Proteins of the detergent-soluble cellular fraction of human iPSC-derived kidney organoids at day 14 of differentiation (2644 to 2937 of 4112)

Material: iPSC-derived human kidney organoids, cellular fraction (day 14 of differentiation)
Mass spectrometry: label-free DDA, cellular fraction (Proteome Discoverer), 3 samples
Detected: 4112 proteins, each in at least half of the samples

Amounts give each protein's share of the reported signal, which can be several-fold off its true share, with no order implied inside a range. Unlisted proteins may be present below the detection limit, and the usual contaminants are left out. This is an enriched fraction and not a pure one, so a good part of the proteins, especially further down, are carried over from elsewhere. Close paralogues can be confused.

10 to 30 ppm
Roundabout homolog 1 (A0A087WTM1); Arsenite methyltransferase (A0A087WVD4); Peroxisomal acyl-coenzyme A oxidase 1 (ACOX1): known location: peroxisome; Malonate--CoA ligase ACSF3, mitochondrial (ACSF3): known location: mitochondrion; Adenosine kinase (ADK): known location: nucleus and cytoplasm; ADP-ribosylhydrolase ARH3 (ADPRS): known location: nucleus and cytoplasm; HIV-1 Rev binding protein, isoform CRA_a (AGFG1); Adenylate kinase 4, mitochondrial (AK4): known location: mitochondrion; cDNA FLJ55665, highly similar to A-kinase anchor protein 2 (AKAP2); Aldo-keto reductase family 1 member C3 (AKR1C3); Aldehyde dehydrogenase 1A1 (ALDH1A1): known location: cytoplasm and cytosol; Retinal dehydrogenase 2 (ALDH1A2): known location: cytoplasm; cDNA FLJ56758, highly similar to Dolichyl-phosphate beta-glucosyltransferase (ALG5); Anaphase-promoting complex subunit 1 (ANAPC1); Anoctamin-6 (ANO6): known location: cell membrane; cDNA FLJ55023, highly similar to Adapter-relatedprotein complex 1 sigma- 1B subunit (AP1S2); Methylthioribulose-1-phosphate dehydratase (APIP): known location: cytoplasm; DCC-interacting protein 13-alpha (APPL1): known location: early endosome membrane and nucleus; Arf-GAP with Rho-GAP domain, ANK repeat and PH domain-containing protein 1 (ARAP1): known location: cytoplasm and Golgi; cDNA FLJ61335, highly similar to Homo sapiens AT rich interactive domain 3B (BRIGHT- like) (ARID3B), mRNA (ARID3B).
ADP-ribosylation factor-like protein 6-interacting protein 4 (ARL6IP4): known location: nucleus and nucleolus; ADP-ribosylation factor-like protein 6-interacting protein 6 (ARL6IP6): known location: nucleus; Damage-control phosphatase ARMT1 (ARMT1); Set1/Ash2 histone methyltransferase complex subunit ASH2 (ASH2L): known location: nucleus; Asparagine synthetase [glutamine-hydrolyzing] (ASNS); Tether containing UBX domain for GLUT4 (ASPSCR1): known location: endomembrane system and endoplasmic reticulum; V-type proton ATPase subunit (ATP6V0D1); Galactosylgalactosylxylosylprotein 3-beta-glucuronosyltransferase (B3GAT3); Mitochondrial chaperone BCS1 (BCS1L); D-beta-hydroxybutyrate dehydrogenase, mitochondrial (BDH1): known location: mitochondrion; BET1 homolog (BET1); Ribosome biogenesis protein BMS1 homolog (BMS1): known location: nucleus and nucleolus; Biorientation of chromosomes in cell division protein 1-like 1 (BOD1L1): known location: chromosome; BolA-like protein 2 (BOLA2): known location: cytoplasm and nucleus; chromosome 12 open reading frame 43, isoform CRA_a (C12orf43); Prosaposin (C9JIZ6); Mo25-like protein (CAB39); Splicing factor Cactin (CACTIN): known location: nucleus and cytoplasm; Probable cysteine--tRNA ligase, mitochondrial (CARS2): known location: mitochondrion; Caspase-3 (CASP3).
coiled-coil domain-containing protein 58 (CCDC58); copper chaperone for superoxide dismutase (CCS); Cyclin-dependent kinase 4 (CDK4); CDKN2A-interacting protein (CDKN2AIP): known location: nucleus and nucleoplasm; CGG triplet repeat-binding protein 1 (CGGBP1): known location: nucleus; Chromatin assembly factor 1 subunit A (CHAF1A): known location: nucleus; Chromatin assembly factor 1 subunit B (CHAF1B): known location: nucleus and cytoplasm; Chromodomain-helicase-DNA-binding protein 8 (CHD8): known location: nucleus; CLIP-associating protein 2 (CLASP2); Mitochondrial disaggregase (CLPB): known location: mitochondrion; CCR4-NOT transcription complex subunit 10 (CNOT10): known location: cytoplasm and nucleus; CCR4-NOT transcription complex subunit 2 (CNOT2); Cytochrome c oxidase assembly factor 3 homolog, mitochondrial (COA3): known location: mitochondrion; Collagen alpha-1(V) chain (COL5A1): known location: secreted and extracellular space; 2-methoxy-6-polyprenyl-1,4-benzoquinol methylase, mitochondrial (COQ5): known location: mitochondrion; Coronin-1A (CORO1A): known location: cytoplasm and cytoskeleton; Heme A synthase COX15 (COX15): known location: mitochondrion; Ketimine reductase mu-crystallin (CRYM): known location: cytoplasm; Carboxy-terminal domain RNA polymerase II polypeptide A small phosphatase 1 (CTDSP1): known location: nucleus; Homeobox protein cut-like 1 (CUX1): known location: nucleus.
Pre-mRNA-splicing factor CWC22 homolog (CWC22); Peptidyl-prolyl cis-trans isomerase CWC27 homolog (CWC27); HCG23833, isoform CRA_b (D6W4Z6); DCN1-like protein (DCUN1D1); ATP-dependent RNA helicase DDX24 (DDX24): known location: cytoplasm and nucleus; Pre-mRNA-splicing factor ATP-dependent RNA helicase DHX16 (DHX16): known location: nucleus and nucleoplasm; Dynamin-1 (DNM1): known location: cell membrane and membrane; Dipeptidyl peptidase 2 (DPP7): known location: lysosome and cytoplasmic vesicle; probable C-mannosyltransferase DPY19L3 (DPY19L3); Dihydropyrimidinase-related protein 5 (DPYSL5): known location: cytoplasm; Uncharacterized protein (E9PLD3); Nondiscriminating glutamyl-tRNA synthetase EARS2, mitochondrial (EARS2): known location: mitochondrion; EGF-like repeat and discoidin I-like domain-containing protein 3 (EDIL3): known location: secreted; Eukaryotic translation initiation factor 4 gamma 3 (EIF4G3); ER membrane protein complex subunit 3 (EMC3): known location: endoplasmic reticulum; Ribosomal RNA small subunit methyltransferase NEP1 (EMG1): known location: nucleus and nucleolus; GTPase Era, mitochondrial (ERAL1): known location: mitochondrion; ELKS/Rab6-interacting/CAST family member 1 (ERC1); 3'-5' exoribonuclease 1 (ERI1): known location: cytoplasm and nucleus; Exocyst complex component 1 (EXOC1): known location: midbody and midbody ring.
Exocyst complex component 3 (EXOC3): known location: cytoplasm and perinuclear region; Parathymosin (F5H7R9); WASH complex subunit 2A (FAM21A); Mitochondrial fission 1 protein (FIS1): known location: mitochondrion and peroxisome; protein farnesyltransferase/geranylgeranyltransferase type-1 subunit alpha (FNTA); Forkhead box protein C2 (FOXC2): known location: nucleus; FZD2 protein (FZD2); GA binding protein transcription factor, alpha subunit 60kDa (GABPA); Cyclin-G-associated kinase (GAK): known location: cytoplasm and perinuclear region; Galactokinase (GALK1); ADP-ribosylation factor-binding protein GGA1 (GGA1): known location: Golgi and endosome membrane; ADP-ribosylation factor-binding protein GGA2 (GGA2): known location: Golgi and endosome membrane; Ganglioside GM2 activator (GM2A): known location: lysosome; GDP-mannose 4,6 dehydratase (GMDS); Guanine nucleotide-binding protein G(i) subunit alpha-1 (GNAI1): known location: nucleus and cytoplasm; Nucleolar GTP-binding protein 2 (GNL2): known location: nucleus and nucleolus; Golgi membrane protein 1 (GOLM1): known location: Golgi; Vesicle transport protein GOT1B (GOLT1B): known location: Golgi; G-patch domain and KOW motifs-containing protein (GPKOW): known location: nucleus; Glycogen synthase kinase-3 alpha (GSK3A).
beta-glucuronidase (GUSB); Histone deacetylase 3 (HDAC3): known location: nucleus and chromosome; Haloacid dehalogenase-like hydrolase domain-containing protein 2 (HDHD2); haloacid dehalogenase-like hydrolase domain containing 3, isoform CRA_a (HDHD3); Probable E3 ubiquitin-protein ligase HERC4 (HERC4): known location: cytoplasm and cytosol; High mobility group nucleosome-binding domain-containing protein 3 (HMGN3); Homeobox protein Hox-C10 (HOXC10): known location: nucleus; (3R)-3-hydroxyacyl-CoA dehydrogenase (HSD17B8): known location: mitochondrion; Hsp70-binding protein 1 (HSPBP1); Integrator complex subunit 1 (INTS1): known location: nucleus; Probable E3 ubiquitin-protein ligase IRF2BPL (IRF2BPL): known location: nucleus; Immunoglobulin superfamily containing leucine-rich repeat protein (ISLR): known location: secreted; Isochorismatase domain-containing protein 2 (ISOC2): known location: cytoplasm and nucleus; cDNA FLJ54639, highly similar to Integrin alpha-8 (ITGA8); Histone acetyltransferase KAT7 (KAT7): known location: nucleus and chromosome; Histone acetyltransferase KAT8 (KAT8): known location: nucleus and chromosome; WASH complex subunit 5 (KIAA0196); cDNA, FLJ95005, highly similar to Homo sapiens kinesin family member 11 (KIF11), mRNA (KIF11); Kinesin family member 1Bbeta isoform II (KIF1B); Kinesin-like protein (KIF2C).
KIF1-binding protein (KIFBP); Kinesin light chain 2 (KLC2): known location: cytoplasm and cytoskeleton; Lysosome-associated membrane glycoprotein 2 (LAMP2): known location: lysosome and endosome membrane; Ragulator complex protein LAMTOR1 (LAMTOR1): known location: lysosome and late endosome membrane; cDNA FLJ38538 fis, clone HCHON2001407, highly similar to LanC-like protein 2 (LANCL2); La-related protein 4B (LARP4B): known location: cytoplasm and cytosol; Leucine carboxyl methyltransferase 1 (LCMT1); LIM domain and actin-binding protein 1 (LIMA1); LIM domain-containing protein 2 (LIMD2); LYAR; Ly6/PLAUR domain-containing protein 1 (LYPD1): known location: cell membrane; Lysophospholipase-like protein 1 (LYPLAL1): known location: cytoplasm and cytosol; m-AAA protease-interacting protein 1, mitochondrial (MAIP1): known location: mitochondrion; Dual specificity mitogen-activated protein kinase kinase 4 (MAP2K4): known location: cytoplasm and nucleus; C-Jun-amino-terminal kinase-interacting protein 3 (MAPK8IP3); Malonyl-CoA-acyl carrier protein transacylase, mitochondrial (MCAT): known location: mitochondrion; Mediator of RNA polymerase II transcription subunit 23 (MED23): known location: nucleus; Microfibrillar-associated protein 1 (MFAP1): known location: nucleus; Calcium uptake protein 2, mitochondrial (MICU2): known location: mitochondrion; Hypothetical rhabdomyosarcoma antigen MU-RMS-40.5 (MLH1).
DNA-3-methyladenine glycosylase (MPG): known location: cytoplasm and mitochondrion; Methylthioribose-1-phosphate isomerase (MRI1): known location: nucleus and cytoplasm; Large ribosomal subunit protein mL49 (MRPL49): known location: mitochondrion; Large ribosomal subunit protein mL55 (MRPL55): known location: mitochondrion; Peptidyl-tRNA hydrolase ICT1, mitochondrial (MRPL58); Mitochondrial ribosome recycling factor, isoform CRA_a (MRRF); mevalonate kinase (MVK); Matrix remodeling-associated protein 8 (MXRA8): known location: cell membrane and cell junction; Myosin-3 (MYH3): known location: cytoplasm and myofibril; Unconventional myosin-XVIIIa (MYO18A): known location: Golgi and cytoplasm; Unconventional myosin-Id (MYO1D): known location: cytoplasm and perikaryon; Unconventional myosin-IXb (MYO9B); cDNA FLJ77588, highly similar to Homo sapiens MAK10 homolog, amino-acid N-acetyltransferase subunit, (S. cerevisiae) (MAK10), mRNA (NAA35); Nucleus accumbens-associated protein 1 (NACC1): known location: nucleus and cytoplasm; ATP-dependent (S)-NAD(P)H-hydrate dehydratase (NAXD): known location: mitochondrion; Nibrin (NBN); Condensin complex subunit 2 (NCAPH); Cytoplasmic protein NCK2 (NCK2): known location: cytoplasm and endoplasmic reticulum; Negative elongation factor B (NELFB): known location: nucleus; Na(+)/H(+) exchange regulatory cofactor NHE-RF2 (NHERF2): known location: endomembrane system and nucleus.
60S ribosomal export protein NMD3 (NMD3): known location: cytoplasm and nucleus; Neurogenic locus notch homolog protein 3 (NOTCH3): known location: cell membrane and nucleus; cDNA FLJ51763, highly similar to Orphan nuclear receptor EAR-2 (NR2F6); Cytosolic Fe-S cluster assembly factor NUBP1 (NUBP1): known location: cytoplasm and nucleus; FMR1-interacting protein NUFIP2 (NUFIP2): known location: nucleus and cytoplasm; Protein numb homolog (NUMB): known location: cell membrane and endosome membrane; Uncharacterized protein (OGFOD3); cDNA FLJ11884 fis, clone HEMBA1007194, highly similar to Origin recognition complex subunit 6 (ORC6); Protein OS-9 (OS9): known location: endoplasmic reticulum; tRNA N6-adenosine threonylcarbamoyltransferase, mitochondrial (OSGEPL1): known location: mitochondrion; RNA polymerase II-associated factor 1 homolog (PAF1): known location: nucleus; Partitioning defective 6 homolog beta (PARD6B): known location: cytoplasm and cell membrane; POZ-, AT hook-, and zinc finger-containing protein 1 (PATZ1): known location: nucleus; Procollagen C-endopeptidase enhancer (PCOLCE); Programmed cell death protein 5 (PDCD5); Platelet-derived growth factor receptor alpha (PDGFRA): known location: cell membrane and cell projection; Pyridoxal kinase (PDXK); Chronophin (PDXP): known location: cytoplasm and cytosol; Na(+)/H(+) exchange regulatory cofactor NHE-RF3 (PDZK1): known location: membrane and cell membrane; Protein pelota homolog (PELO).
Peroxisomal membrane protein 11B (PEX11B): known location: peroxisome; Peroxisomal membrane protein PEX14 (PEX14): known location: peroxisome; cDNA FLJ56430, highly similar to Polyhomeotic-like protein 2 (PHC2); Type 1 phosphatidylinositol 4,5-bisphosphate 4-phosphatase (PIP4P1): known location: late endosome membrane and lysosome; 1-phosphatidylinositol 4,5-bisphosphate phosphodiesterase beta-3 (PLCB3): known location: cytoplasm and membrane; Arginine/serine-rich protein PNISR (PNISR): known location: nucleus; Nuclear envelope pore membrane protein POM 121C (POM121C): known location: nucleus and nuclear pore complex; Periostin (POSTN): known location: Golgi and secreted; Peptidyl-prolyl cis-trans isomerase-like 3 (PPIL3); Peptidyl-prolyl cis-trans isomerase-like 4 (PPIL4): known location: nucleus; Protein phosphatase 1A (PPM1A): known location: nucleus and cytoplasm; Protoporphyrinogen oxidase (PPOX): known location: mitochondrion; Serine/threonine-protein phosphatase 1 regulatory subunit 10 (PPP1R10): known location: nucleus and chromosome; Serine/threonine-protein phosphatase 4 regulatory subunit 2 (PPP4R2): known location: cytoplasm and cytoskeleton; Pre-mRNA-splicing factor 38B (PRPF38B): known location: nucleus; Proteasome assembly chaperone 2 (PSMG2): known location: nucleus; phosphoserine phosphatase, isoform CRA_b (PSPH); Protein tyrosine phosphatase type IVA 1 (PTP4A1); cDNA FLJ58078, highly similar to Tyrosine-protein phosphatase non-receptortype 23 (PTPN23); Receptor-type tyrosine-protein phosphatase (PTPRA).
alpha-1,4 glucan phosphorylase (PYGL); Sulfhydryl oxidase 2 (QSOX2): known location: membrane and secreted; Ras-related protein Rab-23 (RAB23): known location: cell membrane and cytoplasm; Ras-related protein Rab-32 (RAB32): known location: mitochondrion and cytoplasmic vesicle; cDNA FLJ61141, highly similar to Ras-related protein Rab-34 (RAB34); Ras-related protein Rab-5A (RAB5A): known location: cell membrane and early endosome membrane; Ras-related protein Rab-8A (RAB8A): known location: cell membrane and Golgi; Rab GTPase-activating protein 1 (RABGAP1): known location: cytoplasm and cytosol; Probable arginine--tRNA ligase, mitochondrial (RARS2): known location: mitochondrion; Putative RNA-binding protein 15B (RBM15B): known location: nucleus and nucleoplasm; RNA-binding protein 4B (RBM4B): known location: nucleus and nucleolus; RNA-binding protein (RBMX2); Reticulocalbin-2 (RCN2): known location: endoplasmic reticulum; Retinol dehydrogenase 13 (RDH13): known location: mitochondrion; Reticulophagy regulator 3 (RETREG3); Required for meiotic nuclear division protein 1 homolog (RMND1); Ribonuclease P protein subunit p30 (RPP30): known location: nucleus and nucleolus; Ras-related GTP-binding protein A (RRAGA): known location: cytoplasm and nucleus; cDNA FLJ55138, highly similar to Ras-related GTP-binding protein C (RRAGC); Protein S100-A9 (S100A9): known location: secreted and cytoplasm.
Scaffold attachment factor B2 (SAFB2): known location: cytoplasm and nucleus; Sterile alpha motif domain-containing protein 1 (SAMD1): known location: nucleus and chromosome; cDNA FLJ56906, highly similar to RNA-binding protein 16 (SCAF8); 45 kDa calcium-binding protein (SDF4): known location: Golgi and cytoplasm; Septin-8 (SEPTIN8); cDNA FLJ61632, highly similar to SH3 domain-binding protein 1 (SH3BP1); NAD-dependent protein deacylase sirtuin-5, mitochondrial (SIRT5): known location: mitochondrion and cytoplasm; Anion exchange protein (SLC4A7); SWI/SNF-related matrix-associated actin-dependent regulator of chromatin subfamily D member 3 (SMARCD3): known location: nucleus; Structural maintenance of chromosomes protein 6 (SMC6): known location: nucleus and chromosome; Serine/threonine-protein kinase SMG1 (SMG1): known location: nucleus and cytoplasm; Survival motor neuron protein (SMN1): known location: nucleus and gem; Survival of motor neuron-related-splicing factor 30 (SMNDC1): known location: nucleus and cajal body; Histone-lysine N-methyltransferase SMYD3 (SMYD3): known location: cytoplasm and nucleus; Vacuolar-sorting protein SNF8 (SNF8): known location: cytoplasm and endosome membrane; Sterol O-acyltransferase 1 (SOAT1): known location: endoplasmic reticulum; Kunitz-type protease inhibitor 1 (SPINT1): known location: secreted and cytoplasm; cDNA FLJ51555, highly similar to Squalene monooxygenase (SQLE); Sorcin (SRI): known location: cytoplasm and sarcoplasmic reticulum membrane; Translocon-associated protein subunit gamma (SSR3).
RNA polymerase II subunit A C-terminal domain phosphatase SSU72 (SSU72): known location: nucleus and cytoplasm; signal transducer and activator of transcription (STAT2); Signal transducer and activator of transcription 3 (STAT3): known location: cytoplasm and nucleus; signal transducer and activator of transcription (STAT6); Double-stranded RNA-binding protein Staufen homolog 2 (STAU2): known location: cytoplasm and nucleus; STIM1 (STIM1); Syntaxin-5 (STX5): known location: endoplasmic reticulum and Golgi; Extracellular sulfatase Sulf-2 (SULF2): known location: endoplasmic reticulum and Golgi; Transcription elongation factor SPT4 (SUPT4H1): known location: nucleus; Polycomb protein SUZ12 (SUZ12): known location: nucleus; Telomere length regulation protein TEL2 homolog (TELO2): known location: cytoplasm and membrane; Teneurin-3 (TENM3): known location: cell membrane and cell projection; Telomeric repeat-binding factor 2 (TERF2): known location: nucleus and chromosome; THO complex subunit 3 (THOC3): known location: nucleus; THO complex subunit 7 (THOC7): known location: cytoplasm and nucleus; Transducin-like enhancer protein 1 (TLE1): known location: nucleus; Transmembrane protein 126A (TMEM126A): known location: mitochondrion; Transmembrane protein 231 (TMEM231): known location: cell projection and cilium membrane; tumor necrosis factor receptor superfamily, member 10b (TNFRSF10B); cDNA FLJ13732 fis, clone PLACE3000145, moderately similar to TENSIN (TNS3).
torsin family 1, member A (torsin A), isoform CRA_a (TOR1A); Torsin-1A-interacting protein 2 (TOR1AIP2): known location: endoplasmic reticulum and nucleus; Apoptosis-stimulating of p53 protein 2 (TP53BP2): known location: cytoplasm and perinuclear region; Tumor protein p53-inducible protein 11 (TP53I11); Trafficking protein particle complex subunit 3 (TRAPPC3): known location: Golgi and endoplasmic reticulum; Tripartite motif-containing protein 2 (TRIM2): known location: cytoplasm; Cdc42-interacting protein 4 (TRIP10): known location: cytoplasm and cytoskeleton; Activating signal cointegrator 1 (TRIP4): known location: nucleus and cytoplasm; tRNA (guanine(27)-N(2))-dimethyltransferase (TRMT1L): known location: nucleus and nucleolus; tetraspanin (TSPAN14); Tetratricopeptide repeat protein 1 (TTC1); Uncharacterized protein (TTC38); Gamma-tubulin complex component 3 (TUBGCP3): known location: cytoplasm and cytoskeleton; thioredoxin reductase 2, mitochondrial (TXNRD2); Ubiquitin conjugation factor E4 A (UBE4A): known location: cytoplasm; UBX domain-containing protein 1 (UBXN1): known location: cytoplasm; Regulator of nonsense transcripts 2 (UPF2): known location: cytoplasm and perinuclear region; Ubiquitin carboxyl-terminal hydrolase 3 (USP3): known location: nucleus and cytoplasm; Vacuolar protein-sorting-associated protein 36 (VPS36): known location: cytoplasm and endosome; Vacuolar protein sorting-associated protein 53 homolog (VPS53): known location: Golgi and endosome membrane.
chromosome 6 open reading frame 55, isoform CRA_b (VTA1); WAPAL protein (WAPAL); 18S rRNA (guanine-N(7))-methyltransferase (WBSCR22); WD repeat-containing protein 48 (WDR48): known location: nucleus and cytoplasm; WAP, Kazal, immunoglobulin, Kunitz and NTR domain-containing protein 1 (WFIKKN1): known location: secreted; Wolframin (WFS1): known location: endoplasmic reticulum and cytoplasmic vesicle; Protein Wnt-5b (WNT5B): known location: secreted and extracellular space; cDNA FLJ37504 fis, clone BRAWH2017103, highly similar to ATPase WRNIP1 (WRNIP1); Zinc finger CCCH domain-containing protein 4 (ZC3H4); suppressor of hairy wing homolog 1 (Drosophila) (ZNF280A); Zinc finger protein 428 (ZNF428); Zinc finger protein 516 (ZNF516): known location: nucleus; Zinc finger protein 618 (ZNF618): known location: nucleus and chromosome; cDNA FLJ61463, highly similar to Zyxin (ZYX).